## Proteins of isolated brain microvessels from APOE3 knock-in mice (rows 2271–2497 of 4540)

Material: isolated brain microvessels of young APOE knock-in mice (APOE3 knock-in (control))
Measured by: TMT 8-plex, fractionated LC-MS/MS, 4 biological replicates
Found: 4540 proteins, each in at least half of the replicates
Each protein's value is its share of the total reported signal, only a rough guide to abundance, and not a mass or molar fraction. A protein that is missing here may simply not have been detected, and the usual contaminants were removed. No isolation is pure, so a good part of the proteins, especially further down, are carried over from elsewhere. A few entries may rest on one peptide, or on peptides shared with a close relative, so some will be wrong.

Marcks, Myristoylated alanine-rich C-kinase substrate: 100 ppm, known location: cell membrane and cytoplasm
Colgalt1, Procollagen galactosyltransferase 1: 100 ppm, known location: endoplasmic reticulum
Sgce, Epsilon-sarcoglycan: 100 ppm, known location: cell membrane and sarcolemma
Adsl, Adenylosuccinate lyase: 100 ppm
Ttyh2, Protein tweety homolog 2: 100 ppm, known location: cell membrane
Abcf1, ATP-binding cassette sub-family F member 1: 100 ppm, known location: cytoplasm and nucleus
Cpsf3, Cleavage and polyadenylation specificity factor subunit 3: 100 ppm, known location: nucleus
Cryab, Alpha-crystallin B chain: 100 ppm, known location: cytoplasm and cytosol
Scamp3, Secretory carrier-associated membrane protein 3: 100 ppm, known location: membrane
Brox, BRO1 domain-containing protein BROX: 100 ppm, known location: nucleus
Cwc27, Spliceosome-associated protein CWC27 homolog: 100 ppm, known location: nucleus
Rps29, Small ribosomal subunit protein uS14: 100 ppm, known location: cytoplasm and cytosol
Acvrl1, Activin receptor type-1-like: 100 ppm, known location: cell membrane
Baiap2l1, BAR/IMD domain-containing adapter protein 2-like 1: 100 ppm, known location: cytoplasm and cytoskeleton
Ube2g2, Ubiquitin-conjugating enzyme E2 G2: 100 ppm, known location: endoplasmic reticulum and lipid droplet
Plgrkt, Plasminogen receptor (KT): 100 ppm, known location: cell membrane
Sptlc2, Serine palmitoyltransferase 2: 100 ppm, known location: endoplasmic reticulum
Tmcc3, Transmembrane and coiled-coil domain protein 3: 100 ppm, known location: endoplasmic reticulum
Slc25a46, Mitochondrial outer membrane protein SLC25A46: 100 ppm, known location: mitochondrion
Aldh1l2, Mitochondrial 10-formyltetrahydrofolate dehydrogenase: 100 ppm, known location: mitochondrion
Stx5, Syntaxin-5: 100 ppm, known location: endoplasmic reticulum and Golgi
Gm10073, Uncharacterized protein: 100 ppm
Robo4, Roundabout homolog 4: 100 ppm
Tial1, Nucleolysin TIAR: 100 ppm
Il6st, Interleukin-6 receptor subunit beta: 100 ppm, known location: cell membrane
Khdrbs3, KH domain-containing, RNA-binding, signal transduction-associated protein 3: 100 ppm, known location: nucleus
Mcm4, DNA replication licensing factor MCM4: 100 ppm, known location: nucleus and chromosome
Apoo, MICOS complex subunit Mic26: 100 ppm, known location: mitochondrion and endoplasmic reticulum
Trappc2, Trafficking protein particle complex subunit 2: 100 ppm, known location: cytoplasm and perinuclear region
Rbm3, RNA-binding protein 3: 100 ppm
Llgl1, Lethal(2) giant larvae protein homolog 1: 100 ppm
Tbx3, T-box transcription factor TBX3: 100 ppm, known location: nucleus
Camk2a, Calcium/calmodulin-dependent protein kinase type II subunit alpha: 100 ppm, known location: cytoplasm and synapse
Pgm2, Phosphopentomutase: 100 ppm, known location: cytoplasm and cytosol
Akap7, A-kinase anchor protein 7 isoform alpha: 100 ppm, known location: lateral cell membrane
Cd93, Complement component C1q receptor: 100 ppm, known location: cell membrane
Snx9, Sorting nexin-9: 100 ppm, known location: cytoplasmic vesicle membrane and cell membrane
Txnl1, Thioredoxin-like protein 1: 100 ppm, known location: cytoplasm and nucleus
Sh3bp5l, SH3 domain-binding protein 5-like: 100 ppm
Cpsf1, Cleavage and polyadenylation-specificity factor subunit 1: 100 ppm
Vps4b, Vacuolar protein sorting-associated protein 4B: 100 ppm, known location: late endosome membrane
Sdcbp, Syntenin-1: 100 ppm, known location: cell junction and focal adhesion
Optn, Optineurin: 100 ppm, known location: cytoplasm and perinuclear region
Mrps35, Small ribosomal subunit protein mS35: 100 ppm, known location: mitochondrion
Isca2, Iron-sulfur cluster assembly 2 homolog, mitochondrial: 100 ppm, known location: mitochondrion
Ruvbl1, RuvB-like 1: 100 ppm, known location: nucleus and nucleoplasm
Cul1, Cullin-1: 100 ppm
Ptk7, Inactive tyrosine-protein kinase 7: 100 ppm, known location: membrane and cell junction
Myo9b, Unconventional myosin-IXb: 100 ppm, known location: cytoplasm and cell cortex
Snph, Syntaphilin: 99 ppm, known location: membrane and synapse
Rela, Transcription factor p65: 99 ppm, known location: nucleus and cytoplasm
Cars1, Cysteine--tRNA ligase, cytoplasmic: 99 ppm, known location: cytoplasm
Zfp512b, Zinc finger protein 512B: 99 ppm
Mink1, Misshapen-like kinase 1: 99 ppm, known location: cytoplasm and postsynaptic density
Eif4a2, Eukaryotic initiation factor 4A-II: 99 ppm
Higd1b, HIG1 domain family member 1B: 99 ppm, known location: membrane
Rab18, Ras-related protein Rab-18: 99 ppm, known location: endoplasmic reticulum and Golgi
Ikbip, Inhibitor of nuclear factor kappa-B kinase-interacting protein: 99 ppm, known location: endoplasmic reticulum
Sdf2l1, Stromal cell-derived factor 2-like protein 1: 99 ppm, known location: endoplasmic reticulum
Ufsp2, Ufm1-specific protease 2: 99 ppm, known location: endoplasmic reticulum and cytoplasm
Rabl6, Rab-like protein 6: 99 ppm, known location: nucleus and cytoplasm
Rps20, Small ribosomal subunit protein uS10: 99 ppm, known location: cytoplasm
Pnpt1, Polyribonucleotide nucleotidyltransferase 1, mitochondrial: 99 ppm, known location: cytoplasm and mitochondrion
Fkbp15, FK506-binding protein 15: 99 ppm, known location: cytoplasm and cell projection
Morc2a, ATPase MORC2A: 99 ppm, known location: nucleus and cytoplasm
Ermp1, Endoplasmic reticulum metallopeptidase 1: 98 ppm, known location: endoplasmic reticulum
Heatr5b, HEAT repeat-containing protein 5B: 98 ppm, known location: cytoplasm and perinuclear region
Ptgr3, Prostaglandin reductase-3: 98 ppm, known location: peroxisome
Tmtc2, Protein O-mannosyl-transferase TMTC2: 98 ppm, known location: membrane and endoplasmic reticulum
Gcat, 2-amino-3-ketobutyrate coenzyme A ligase, mitochondrial: 98 ppm, known location: mitochondrion and nucleus
Snx13, Sorting nexin-13: 98 ppm, known location: early endosome membrane
Txn2, Thioredoxin, mitochondrial: 98 ppm, known location: mitochondrion
Smarcc1, SWI/SNF complex subunit SMARCC1: 98 ppm, known location: nucleus and cytoplasm
Ndufs4, NADH dehydrogenase [ubiquinone] iron-sulfur protein 4, mitochondrial: 98 ppm, known location: mitochondrion
Gtf3c1, General transcription factor 3C polypeptide 1: 98 ppm, known location: nucleus
Ddc, Aromatic-L-amino-acid decarboxylase: 98 ppm
Trim56, E3 ubiquitin-protein ligase TRIM56: 98 ppm, known location: cytoplasm
Bmpr2, Bone morphogenetic protein receptor type-2: 98 ppm, known location: cell membrane
Birc6, Dual E2 ubiquitin-conjugating enzyme/E3 ubiquitin-protein ligase BIRC6: 97 ppm, known location: Golgi and endosome
Rab4b, Ras-related protein Rab-4B: 97 ppm, known location: cell membrane and early endosome membrane
Rnaset2a, Ribonuclease T2-A: 97 ppm, known location: secreted and lysosome
Ldlr, Low-density lipoprotein receptor: 97 ppm
Adrm1, Proteasomal ubiquitin receptor ADRM1: 97 ppm, known location: cytoplasm and nucleus
Pip5k1c, Phosphatidylinositol 4-phosphate 5-kinase type-1 gamma: 97 ppm, known location: cell membrane and endomembrane system
Stk24, Serine/threonine-protein kinase 24: 97 ppm, known location: cytoplasm and nucleus
Slc39a12, Zinc transporter ZIP12: 97 ppm, known location: membrane
Plp1, Myelin proteolipid protein: 97 ppm, known location: cell membrane and myelin membrane
Pfdn5, Prefoldin subunit 5: 97 ppm, known location: nucleus
Tomm7, Mitochondrial import receptor subunit TOM7 homolog: 97 ppm, known location: mitochondrion
Ufl1, E3 UFM1-protein ligase 1: 97 ppm, known location: endoplasmic reticulum and cytoplasm
Rab27a, Ras-related protein Rab-27A: 97 ppm, known location: membrane and melanosome
Cnpy2, Protein canopy homolog 2: 97 ppm, known location: endoplasmic reticulum
Golga7, Golgin subfamily A member 7: 97 ppm, known location: Golgi
Sh3bgrl3, SH3 domain-binding glutamic acid-rich-like protein 3: 97 ppm, known location: cytoplasm and cytosol
Ampd2, AMP deaminase 2: 97 ppm
Tpd52, Tumor protein D52: 97 ppm
Gng5, Guanine nucleotide-binding protein G(I)/G(S)/G(O) subunit gamma-5: 97 ppm, known location: cell membrane
Igf2r, Cation-independent mannose-6-phosphate receptor: 97 ppm, known location: Golgi and endosome membrane
Gnai1, Guanine nucleotide-binding protein G(i) subunit alpha-1: 96 ppm, known location: nucleus and cytoplasm
Wipf2, WAS/WASL-interacting protein family member 2: 96 ppm, known location: cytoplasm and cytoskeleton
Acot7, Cytosolic acyl coenzyme A thioester hydrolase: 96 ppm
Map2k4, Dual specificity mitogen-activated protein kinase kinase 4: 96 ppm, known location: cytoplasm and nucleus
Tspan6, Tetraspanin-6: 96 ppm
Ccdc9, Coiled-coil domain-containing protein 9: 96 ppm
Slc35a4, Probable UDP-sugar transporter protein SLC35A4: 96 ppm
Stx3, Syntaxin-3: 96 ppm, known location: membrane and photoreceptor inner segment
Chp1, Calcineurin B homologous protein 1: 96 ppm, known location: nucleus and cytoplasm
Arhgef11, Rho guanine nucleotide exchange factor (GEF) 11: 96 ppm
Bgn, Biglycan: 96 ppm, known location: secreted and extracellular space
Wwp2, E3 ubiquitin-protein ligase: 96 ppm
Nploc4, Nuclear protein localization protein 4 homolog: 96 ppm, known location: cytoplasm and cytosol
Prkacb, cAMP-dependent protein kinase catalytic subunit beta: 95 ppm, known location: cytoplasm and cell membrane
Galns, N-acetylgalactosamine-6-sulfatase: 95 ppm, known location: lysosome
Sec22b, Vesicle-trafficking protein SEC22b: 95 ppm, known location: endoplasmic reticulum and Golgi
Anapc1, Anaphase-promoting complex subunit 1: 95 ppm
Fkbp5, Peptidyl-prolyl cis-trans isomerase FKBP5: 95 ppm, known location: cytoplasm and nucleus
1810009A15Rik, Uncharacterized protein C11orf98 homolog: 95 ppm
Mcu, Calcium uniporter protein, mitochondrial: 95 ppm, known location: mitochondrion
Arhgap10, Rho GTPase-activating protein 10: 95 ppm, known location: cytoplasm and perinuclear region
Arpc1a, Actin-related protein 2/3 complex subunit 1A: 95 ppm, known location: cytoplasm and cytoskeleton
Trappc5, Trafficking protein particle complex subunit 5: 95 ppm, known location: Golgi and endoplasmic reticulum
Ube2v2, Ubiquitin-conjugating enzyme E2 variant 2: 95 ppm
Hpx, Hemopexin: 95 ppm, known location: secreted
Slc23a2, Solute carrier family 23 member 2: 95 ppm, known location: cell membrane
Sfxn1, Sideroflexin-1: 95 ppm, known location: mitochondrion
Rrp12, RRP12-like protein: 95 ppm, known location: nucleus and nucleolus
Oxr1, Oxidation resistance protein 1: 95 ppm, known location: mitochondrion and nucleus
Pfn1, Profilin-1: 95 ppm, known location: cytoplasm and cytoskeleton
Irgm1, Immunity-related GTPase family M protein 1: 95 ppm, known location: Golgi and cell membrane
Tgfbr2, TGF-beta receptor type-2: 94 ppm, known location: cell membrane and membrane raft
Tgoln1, Trans-Golgi network integral membrane protein 1: 94 ppm, known location: cell membrane and Golgi
Cnn3, Calponin: 94 ppm
Bin1, Myc box-dependent-interacting protein 1: 94 ppm, known location: nucleus and cytoplasm
Cd82, CD82 antigen: 94 ppm, known location: cell membrane and cytoplasmic vesicle
Gdi1, Rab GDP dissociation inhibitor alpha: 94 ppm, known location: cytoplasm and Golgi
Lap3, Cytosol aminopeptidase: 94 ppm, known location: cytoplasm
Arhgap5, Rho GTPase-activating protein 5: 94 ppm, known location: cytoplasm and cell membrane
Iqsec1, IQ motif and SEC7 domain-containing protein 1: 94 ppm
Emc10, ER membrane protein complex subunit 10: 94 ppm
Ehhadh, Peroxisomal bifunctional enzyme: 94 ppm, known location: peroxisome
Tasor, Protein TASOR: 93 ppm, known location: nucleus and chromosome
Purg, Purine-rich element-binding protein gamma: 93 ppm, known location: nucleus
Nenf, Neudesin: 93 ppm, known location: secreted and extracellular space
Pum3, Pumilio homolog 3: 93 ppm
Dip2a, Disco-interacting protein 2 homolog A: 93 ppm, known location: cell membrane and mitochondrion
Oxct1, Succinyl-CoA:3-ketoacid coenzyme A transferase 1, mitochondrial: 93 ppm, known location: mitochondrion
Ano6, Anoctamin-6: 93 ppm, known location: cell membrane
Mrpl46, Large ribosomal subunit protein mL46: 93 ppm, known location: mitochondrion
Acbd5, Acyl-CoA-binding domain-containing protein 5: 93 ppm, known location: peroxisome
Msra, Mitochondrial peptide methionine sulfoxide reductase: 93 ppm, known location: mitochondrion and cytoplasm
Gmds, GDP-mannose 4,6 dehydratase: 92 ppm
Ero1a, ERO1-like protein alpha: 92 ppm, known location: endoplasmic reticulum and Golgi
Cdc37, Hsp90 co-chaperone Cdc37: 92 ppm, known location: cytoplasm
Kdr, Vascular endothelial growth factor receptor 2: 92 ppm, known location: cell junction and endoplasmic reticulum
Trappc6b, Trafficking protein particle complex subunit 6B: 92 ppm, known location: Golgi and endoplasmic reticulum
Gk, Glycerol kinase: 92 ppm, known location: mitochondrion and nucleus
Tst, Thiosulfate sulfurtransferase: 92 ppm, known location: mitochondrion
Ndufa7, NADH dehydrogenase [ubiquinone] 1 alpha subcomplex subunit 7: 92 ppm, known location: mitochondrion
Pik3c3, Phosphatidylinositol 3-kinase catalytic subunit type 3: 92 ppm, known location: midbody and late endosome
Glo1, Lactoylglutathione lyase: 92 ppm
Rad50, DNA repair protein RAD50: 92 ppm, known location: nucleus and chromosome
Suclg1, Succinate--CoA ligase [ADP/GDP-forming] subunit alpha, mitochondrial: 92 ppm, known location: mitochondrion
Ctr9, RNA polymerase-associated protein CTR9 homolog: 92 ppm, known location: nucleus
Adap2, Arf-GAP with dual PH domain-containing protein 2: 92 ppm, known location: cytoplasm and cell membrane
Ppih, Peptidyl-prolyl cis-trans isomerase: 92 ppm
Syne3, Nesprin-3: 92 ppm, known location: nucleus and rough endoplasmic reticulum
Kitlg, Kit ligand: 92 ppm, known location: cell membrane and cytoplasm
Mgl2, Macrophage galactose N-acetyl-galactosamine-specific lectin 2: 92 ppm
Rprd2, Regulation of nuclear pre-mRNA domain-containing protein 2: 92 ppm
Tgfbrap1, Transforming growth factor-beta receptor-associated protein 1: 92 ppm, known location: cytoplasm and early endosome
Gatad2b, Transcriptional repressor p66-beta: 92 ppm, known location: nucleus and chromosome
Cdc40, Pre-mRNA-processing factor 17: 92 ppm, known location: nucleus
Psme2, Proteasome activator complex subunit 2: 92 ppm
Prkce, Protein kinase C epsilon type: 91 ppm, known location: cytoplasm and cytoskeleton
Appl1, DCC-interacting protein 13-alpha: 91 ppm, known location: early endosome membrane and nucleus
Rxrb, Retinoic acid receptor RXR-beta: 91 ppm
Dnm3, Dynamin-3: 91 ppm, known location: cytoplasm and cytoskeleton
Card19, Caspase recruitment domain-containing protein 19: 91 ppm, known location: endoplasmic reticulum and mitochondrion
Cetn3, Centrin-3: 91 ppm, known location: cytoplasm and cytoskeleton
Yipf4, Protein YIPF4: 91 ppm, known location: Golgi
Klf5, Krueppel-like factor 5: 91 ppm, known location: nucleus
4930523C07Rik, RIKEN cDNA 4930523C07 gene: 91 ppm
Cav2, Caveolin-2: 91 ppm, known location: nucleus and cytoplasm
Ergic3, Endoplasmic reticulum-Golgi intermediate compartment protein 3: 91 ppm, known location: endoplasmic reticulum and Golgi
Septin8, Septin-8: 91 ppm, known location: cytoplasm and cytoskeleton
Stat2, Signal transducer and activator of transcription: 90 ppm
Exosc8, Exosome complex component RRP43: 90 ppm, known location: cytoplasm and nucleus
Agfg1, Arf-GAP domain and FG repeat-containing protein 1: 90 ppm
Prkcg, Protein kinase C gamma type: 90 ppm, known location: cytoplasm and perinuclear region
Fabp3, Fatty acid-binding protein, heart: 90 ppm, known location: cytoplasm
Slc25a5, ADP/ATP translocase 2: 90 ppm, known location: mitochondrion and membrane
Hspa13, Heat shock 70 kDa protein 13: 90 ppm, known location: microsome and endoplasmic reticulum
Slco3a1, Solute carrier organic anion transporter family member 3A1: 90 ppm, known location: basolateral cell membrane and apical cell membrane
Ppif, Peptidyl-prolyl cis-trans isomerase F, mitochondrial: 90 ppm, known location: mitochondrion
Atxn10, Ataxin-10: 90 ppm, known location: cytoplasm and perinuclear region
Zmpste24, CAAX prenyl protease 1 homolog: 90 ppm, known location: endoplasmic reticulum and nucleus
Ctdspl, CTD small phosphatase-like protein: 89 ppm
Brpf1, Peregrin: 89 ppm, known location: nucleus and chromosome
Tead2, Transcriptional enhancer factor TEF-4: 89 ppm, known location: nucleus
Pphln1, Periphilin-1: 89 ppm, known location: nucleus and cytoplasm
Xrn2, 5'-3' exoribonuclease 2: 89 ppm, known location: nucleus and nucleolus
Tp53bp2, Apoptosis-stimulating of p53 protein 2: 89 ppm, known location: cytoplasm and perinuclear region
Prdx3, Thioredoxin-dependent peroxide reductase, mitochondrial: 89 ppm, known location: mitochondrion and cytoplasm
Maip1, m-AAA protease-interacting protein 1, mitochondrial: 89 ppm, known location: mitochondrion
Ube2o, (E3-independent) E2 ubiquitin-conjugating enzyme UBE2O: 89 ppm, known location: cytoplasm and nucleus
Naa50, N-alpha-acetyltransferase 50: 89 ppm, known location: cytoplasm and nucleus
Naxe, NAD(P)H-hydrate epimerase: 89 ppm, known location: mitochondrion and secreted
Tex264, Testis-expressed protein 264 homolog: 89 ppm, known location: endoplasmic reticulum and cytoplasmic vesicle
Ube2m, NEDD8-conjugating enzyme Ubc12: 89 ppm
Eif2s3y, Eukaryotic translation initiation factor 2 subunit 3, Y-linked: 89 ppm
Cdc42ep1, Cdc42 effector protein 1: 89 ppm, known location: endomembrane system and cytoplasm
Prex1, Phosphatidylinositol 3,4,5-trisphosphate-dependent Rac exchanger 1 protein: 89 ppm, known location: cytoplasm and cytosol
Cebpzos, Protein CEBPZOS: 89 ppm, known location: mitochondrion
Rgs6, Regulator of G-protein signaling 6: 89 ppm, known location: cytoplasm and cytosol
Ctc1, CST complex subunit CTC1: 89 ppm, known location: nucleus and chromosome
Wbp2, WW domain-binding protein 2: 89 ppm, known location: cytoplasm and nucleus
Ecscr, Endothelial cell-specific chemotaxis regulator: 88 ppm, known location: cell membrane and cytoplasm
Fmnl2, Formin-like protein 2: 88 ppm
Mpst, 3-mercaptopyruvate sulfurtransferase: 88 ppm, known location: cytoplasm and mitochondrion
Spryd7, SPRY domain-containing protein 7: 88 ppm
Mcat, Malonyl-CoA-acyl carrier protein transacylase, mitochondrial: 88 ppm, known location: mitochondrion
Auh, Methylglutaconyl-CoA hydratase, mitochondrial: 88 ppm
Il1r1, Interleukin-1 receptor type 1: 88 ppm, known location: membrane and cell membrane
Cpne3, Copine-3: 88 ppm, known location: nucleus and cytoplasm
Bicral, BRD4-interacting chromatin-remodeling complex-associated protein-like: 88 ppm
Arid1b, AT-rich interactive domain-containing protein 1B: 88 ppm, known location: nucleus
Nup153, Nuclear pore complex protein Nup153: 88 ppm, known location: nucleus and nuclear pore complex